**Danio rerio atox1 Antioxidant 1 copper chaperone**

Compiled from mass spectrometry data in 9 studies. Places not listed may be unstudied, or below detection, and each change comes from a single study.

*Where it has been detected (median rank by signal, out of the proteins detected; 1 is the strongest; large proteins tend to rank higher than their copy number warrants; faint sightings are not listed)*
• liver	#300 of 5200 (1 study)
• endothelial cells	#530 of 2000 (1 study)
• embryo	#1000 of 4600 (2 studies, 1000 to 1100)
• larva	#1300 of 6000 (1 study)
• eye	#1000 of 2700 (1 study)
• larval trunk	#1700 of 5700 (1 study)
• atrium	#1700 of 5300 (1 study)
• ventricle	#1700 of 5000 (1 study)
• PAC2 cells	#3000 of 6400 (1 study)